**Aedes aegypti 5575668 Acetyl-CoA C-myristoyltransferase**

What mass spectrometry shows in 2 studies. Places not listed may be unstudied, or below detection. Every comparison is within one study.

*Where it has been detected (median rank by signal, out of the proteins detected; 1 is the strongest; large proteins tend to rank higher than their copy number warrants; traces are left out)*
larva	#230 of 860 (1 study)
adult female	#220 of 450 (1 study)
testis (Aedes aegypti with Wolbachia pipientis)	#550 of 2400 (1 study)

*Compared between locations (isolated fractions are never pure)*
early embryo vs testis — Aedes aegypti — 3.3× lower (n=3)